# Mus musculus Ubiquitin domain-containing protein 2 (Ubtd2)

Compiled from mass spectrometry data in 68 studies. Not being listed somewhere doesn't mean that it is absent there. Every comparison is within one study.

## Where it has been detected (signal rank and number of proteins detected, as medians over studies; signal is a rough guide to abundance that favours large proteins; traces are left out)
- sperm  #1200 of 4200 (3 studies, 1200 to 1900)
- hippocampal neurons  #3000 of 8000 (1 study)
- cerebellum  #2700 of 6600 (5 studies, 2600 to 4000)
- cortical neurons  #2800 of 6500 (2 studies, 1700 to 4000)
- neural progenitor cells  #3100 of 6300 (1 study)
- fibroblasts  #3600 of 7900 (1 study)
- retina  #3700 of 7700 (1 study)
- cerebral cortex  #3600 of 7000 (5 studies, 1300 to 5000)
- hippocampus  #3500 of 6700 (9 studies, middle half 3300 to 4000)
- brain  #3600 of 6600 (11 studies, middle half 3100 to 4500)
- kidney  #3900 of 7500 (2 studies, 2900 to 4900)
- prefrontal cortex  #3600 of 6200 (1 study)
- hypothalamus  #3700 of 6300 (3 studies, 3500 to 4500)
- embryonic fibroblasts  #4000 of 7300 (6 studies, 2500 to 5900)
- pancreatic cancer organoids  #3400 of 5100 (1 study)
- cortex  #3900 of 6700 (1 study)
- skeletal muscle  #4300 of 7500 (2 studies, 2900 to 5700)
- striatum  #4000 of 6500 (3 studies, 3800 to 5800)
- lung fibroblasts  #4500 of 7100 (1 study)
- round spermatids  #4500 of 7000 (1 study)
- ovary  #4800 of 7900 (1 study)
- testis  #5100 of 8600 (3 studies, 2900 to 6200)
- pancreatic cancer cells  #4600 of 7100 (1 study)
- visceral adipose tissue  #5300 of 8700 (1 study)
- anterior presomitic mesoderm  #5000 of 7800 (1 study)
- somites  #5100 of 7800 (1 study)
- subcutaneous adipose tissue  #5400 of 8700 (1 study)
- posterior presomitic mesoderm  #5100 of 7800 (1 study)
- lung  #5700 of 9100 (3 studies, 4700 to 5700)
- primary neurons  #6100 of 9200 (1 study)

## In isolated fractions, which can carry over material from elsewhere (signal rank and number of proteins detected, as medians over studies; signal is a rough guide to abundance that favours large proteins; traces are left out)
- E0771 LM2 cells, plasma membrane  #310 of 3300 (1 study)

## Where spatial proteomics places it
- plasma membrane (UniProt gives cytoplasm)  cortical neurons, primary neurons

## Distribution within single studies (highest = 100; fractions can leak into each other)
- cerebellum 100, septum 38, hippocampus 37, frontal cortex 37, down to olfactory bulb 29
- fractions of 4T1 cells: small extracellular vesicles 100, 2800 g pellet 13, motile vesicles 13, large extracellular vesicles 12, down to blebbisomes 5

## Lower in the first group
- Myc knockout vs control [splenic follicular B cells from mice, sorted and activated in culture with anti-IgM and IL-4 for 24 h]: quantified only in Control (n=3)
- CYLD-deficient vs wild-type, day 3 of reprogramming [mouse embryonic fibroblasts and early iPSC colonies during reprogramming with Yamanaka factors]: 2.3-fold (n=3)
- day 3 vs day 0 of reprogramming, CYLD-deficient [mouse embryonic fibroblasts and early iPSC colonies during reprogramming with Yamanaka factors]: 1.8-fold (n=3)
- 4 weeks vs 1 week of age [kidney of C57BL/6J mice]: 1.8-fold (n=10)
- Mov10l1 conditional knockout vs littermate control [testes of adult mice]: 2.8-fold (n=5)

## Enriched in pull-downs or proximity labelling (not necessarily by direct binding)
- anti-IgLON5 antibody-induced IgLON5 cluster proximity labeling vs control IgG labeling [primary hippocampal neurons from wild-type neonatal mice cultured to DIV12, biotinylated by antibody-guided proximity labeling]: 2.8-fold (n=4)

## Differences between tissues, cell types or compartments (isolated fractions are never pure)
- MoVes vs small EVs [extracellular vesicles from mouse 4T1 breast cancer cells]: 7.1-fold lower (n=3)
- cerebellum vs frontal cortex [Mus musculus]: 1.9-fold higher (n=8)

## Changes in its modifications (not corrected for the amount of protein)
- Y216 phosphotyrosine (Q6PGH0): Fgfr2 lacking exon 18 vs full-length Fgfr2 [mouse NMuMG mammary epithelial cells stably expressing the indicated construct]: 3.2-fold higher (n=3)